# Mus musculus Ube2l6 Ubiquitin/ISG15-conjugating enzyme E2 L6

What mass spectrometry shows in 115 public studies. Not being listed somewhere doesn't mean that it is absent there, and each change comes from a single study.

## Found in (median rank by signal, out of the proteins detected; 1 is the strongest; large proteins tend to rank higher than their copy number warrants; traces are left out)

- reticulocytes — rank 250 of 2000 (1 study)
- bone marrow — rank 860 of 6200 (3 studies, 450 to 2000)
- pelvis — rank 1200 of 6100 (1 study)
- femur — rank 1200 of 6200 (1 study)
- blood plasma — rank 900 of 2400 (1 study)
- forearm bone — rank 1500 of 6400 (1 study)
- bone marrow-derived macrophages — rank 1500 of 6200 (7 studies, 1000 to 4500)
- liver sinusoidal endothelial cells — rank 1900 of 6500 (1 study)
- spleen — rank 2000 of 7500 (9 studies, middle half 1800 to 2500)
- calvaria — rank 1700 of 4600 (1 study)
- intestine — rank 2500 of 7600 (3 studies, 2000 to 3600)
- preosteoclasts — rank 2300 of 5600 (1 study)
- lung — rank 2600 of 6100 (10 studies, middle half 1900 to 3100)
- immortalized bone marrow-derived macrophages — rank 2300 of 4400 (5 studies, 1700 to 3000)
- right atrium — rank 2500 of 5500 (1 study)
- colon — rank 3300 of 8800 (3 studies, 3000 to 3800)
- mast cells — rank 2800 of 6600 (1 study)
- lung tumor — rank 2600 of 5500 (1 study)
- left atrium — rank 2600 of 5500 (1 study)
- visceral adipose tissue — rank 3400 of 8700 (1 study)
- liver — rank 2900 of 6000 (39 studies, middle half 2500 to 3500)
- cultured microglia — rank 3200 of 7000 (1 study)
- fetal liver HSPCs — rank 2200 of 3300 (1 study)
- subcutaneous adipose tissue — rank 3700 of 8700 (1 study)
- bone marrow inflammatory monocytes — rank 3200 of 6700 (1 study)
- Hepa 1-6 cells — rank 3500 of 7800 (1 study)
- N9 microglia — rank 3300 of 6300 (1 study)
- hepatocytes — rank 3500 of 7100 (2 studies, 2900 to 4100)
- heart — rank 2900 of 4700 (5 studies, 2300 to 4900)
- subcutaneous white adipose tissue — rank 3500 of 6900 (2 studies, 2900 to 4100)
- spinal cord macrophages — rank 3900 of 8400 (1 study)
- cortical astrocytes — rank 3500 of 6500 (1 study)
- epididymal white adipose tissue — rank 3800 of 6700 (2 studies, 3500 to 4000)
- brown adipose tissue — rank 4300 of 7900 (1 study)
- skin fibroblasts — rank 3500 of 5400 (1 study)
- NSC-34 cells — rank 3900 of 6300 (1 study)
- pericytes — rank 3400 of 5000 (1 study)
- small intestine — rank 4100 of 6900 (1 study)
- cardiac outflow tract — rank 4100 of 6200 (1 study)
- BV-2 cells — rank 4100 of 6200 (3 studies, 2000 to 4500)
- pancreas — rank 4700 of 7900 (1 study)
- kidney — rank 4400 of 6800 (3 studies, 4100 to 4700)
- hippocampus — rank 4500 of 6800 (1 study)
- lymph node T cells — rank 4700 of 7000 (1 study)
- brain — rank 6100 of 11000 (1 study)
- CD8+ T cells — rank 5200 of 7700 (1 study)
- gonadal white adipocytes — rank 5300 of 7600 (1 study)

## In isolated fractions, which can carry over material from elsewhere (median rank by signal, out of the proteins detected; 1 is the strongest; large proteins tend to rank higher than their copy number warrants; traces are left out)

- blood serum, VLDL — rank 240 of 960 (1 study)
- gonadal white adipocytes, culture medium — rank 1500 of 6900 (1 study)
- lung, nuclear extract — rank 2000 of 7400 (1 study)
- brain microvessels, microvascular fragments — rank 2300 of 9100 (1 study)

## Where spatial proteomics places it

- cytoplasm — liver

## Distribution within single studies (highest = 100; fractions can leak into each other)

- left atrium 100, right atrium 63, left ventricle 23, right ventricle 21
- liver 100, kidney 49, brain 27
- bone marrow 100, spleen 76, liver 29, gonadal adipose tissue 16

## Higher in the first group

- LPS + IL-4 stimulation vs naive, in primary B cells from mouse lymph nodes, activated in culture: 7.6-fold (n=3)
- LPS and IL-4 (24 h) vs naive, in CD19+ B cells sorted from lymph nodes of adult C57BL/6 mice: 3.2-fold (n=3)
- Compound 27 Elovl1 inhibitor (5 days) vs vehicle, in cytoplasmic fraction of bone marrow cells from INR leukemic mice co-cultured with bone marrow endothelial cells: 1.6-fold (n=3)
- LPS (24 h) vs untreated, wild type, in bone marrow-derived macrophages from mice: 3-fold (n=3)
- LPS (10 ng/ml, 24 h) vs untreated, in bone marrow-derived macrophages differentiated in vitro with M-CSF from C57BL/6J mice: 3.4-fold (n=4)
- 6-AN/Cys@ZIF-8 (24 h) vs untreated, in mouse Hepa1-6 hepatoma cells: 1.6-fold (n=4)
- Pam3CSK4 (100 ng/mL, 6 h) vs untreated, in immortalized bone-marrow-derived macrophages from mice: 2-fold (n=3)
- extracellular Kdo2-lipid A (1 ng/mL, 24 h) vs untreated, in immortalized bone-marrow-derived macrophages from mice: 1.8-fold (n=3)
- transfected Kdo2-lipid A (1 ng/mL, 24 h) vs untreated, in immortalized bone-marrow-derived macrophages from mice: 2-fold (n=3)
- Pam3CSK4 priming then transfected Kdo2-lipid A vs untreated, in immortalized bone-marrow-derived macrophages from mice: 2.9-fold (n=3)
- wild-type Citrobacter rodentium infection vs uninfected, in intestinal epithelial cells isolated from the colon of mice: 1.4-fold (n=2)
- Mycobacterium tuberculosis infection (MOI 5, 24 h) vs uninfected, in J774.2 mouse macrophage cells: 1.6-fold (n=3)
- sepsis-associated acute kidney injury vs sepsis without kidney injury, both 24 h after LPS, in kidney of adult male C57BL/6 mice: 4.1-fold (n=6)
- Slc6a6 (TauT) knockout vs wild type, in Lin-negative leukemia stem cells sorted from spleens of leukemic mice: 1.8-fold (n=5)
- CGI-58 ASO vs control ASO, both on CDAHFD, in liver of mice fed a choline-deficient, L-amino acid-defined, high-fat diet: 1.6-fold (n=6)
- HPRT1 DsiRNA lipid nanoparticles vs no lipid nanoparticles, wild type, in liver of mice: 4.8-fold (n=3)
- HPRT1 DsiRNA lipid nanoparticles vs no lipid nanoparticles, LDLR knockout, in liver of mice: 3.3-fold (n=3)
- 32 °C vs 37 °C, both in 350 mOsm/l medium, in quiescent primary lung fibroblasts from mice, grown to confluence in culture: 1.9-fold (n=2)
- Neisseria OMVs (50 µg/mL, 24 h) vs PBS, in mouse macrophages in culture: 4.4-fold (n=3)
- LPS (100 ng/ml, 24 h) vs untrained, in macrophages differentiated in culture from mouse Hoxb8 progenitors with M-CSF: 2.5-fold (n=4)
- poly(I:C) (10 µg/ml, 24 h) vs untrained, in macrophages differentiated in culture from mouse Hoxb8 progenitors with M-CSF: 4.3-fold (n=4)
- rd10 (vehicle-treated) vs normal C57BL/6J, in neural retina of mice at postnatal day 18: quantified only in rd10 vehicle (n=4)
- IFN-γ and LPS (24 h) vs untreated, in mouse RAW264.7 macrophage cell line: 13-fold (n=3, technical repeats)
- LPS vs untreated, in ROSA control knockout cells, in RAW264.7-Dox-Cas9 mouse macrophage cells with Cas9 induced by doxycycline: 4.9-fold (n=3)
- high-fat diet, L-NAME and chronic hypoxia vs standard chow diet, in right ventricle of adult mice: 4.1-fold (n=4)

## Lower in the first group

- anti-IgM (40 h) vs naive, in B cells purified from lymph nodes of adult C57BL/6 mice: 11-fold (n=3)
- anti-IgM + anti-CD40 (40 h) vs naive, in B cells purified from lymph nodes of adult C57BL/6 mice: 3.1-fold (n=3)
- LPS plus dexamethasone vs LPS alone (24 h), in bone marrow-derived macrophages differentiated in vitro with M-CSF from C57BL/6J mice: 1.9-fold (n=4)
- Acly shRNA knockdown vs control, in mouse C3H10T1/2 cells: 4.3-fold (n=3)
- CCDC134 knockout vs control sgRen, in Hoxb8-immortalized myeloid progenitors from C57BL/6 mice differentiated into macrophages in culture: 1.6-fold (n=4)
- IgE and IL-33 vs untreated, in cultured primary mouse mast cells: 1.6-fold (n=4)
- Ube2h conditional knockout (Vav1-Cre) vs wild type, in sorted blood reticulocytes of mice: 1.5-fold (n=3)
- Maea conditional knockout (Vav1-Cre) vs wild type, in sorted blood reticulocytes of mice: 1.4-fold (n=2)
- 8 weeks vs 4 weeks of age, in spleen of C57BL/6J mice: 1.7-fold (n=10)
- high-fat diet vs control diet, in subcutaneous white adipose tissue of adult male C57BL/6 mice: 1.7-fold (n=6)

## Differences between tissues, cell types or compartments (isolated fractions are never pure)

- kidney vs brain, in Mus musculus: 1.8-fold higher (n=2)
- kidney vs liver, ZT10, in Mus musculus nuclear extract: 4.4-fold lower (n=3)
- left atrium vs left ventricle, in heart tissue of mice: 3.2-fold higher (n=3)
- liver vs brain, in Mus musculus: 3.7-fold higher (n=2)
- lung vs liver, ZT7, in Mus musculus nuclear extract: 2.9-fold higher (n=3)
- right atrium vs right ventricle, in heart tissue of mice: 3-fold higher (n=3)